## NAPS 38:4

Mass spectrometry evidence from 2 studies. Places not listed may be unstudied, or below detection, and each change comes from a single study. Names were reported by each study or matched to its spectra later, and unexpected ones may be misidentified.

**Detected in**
  entorhinal cortex (Mus musculus); 1 study
  primary visual cortex (Mus musculus); 1 study
  heart (Mus musculus); 1 study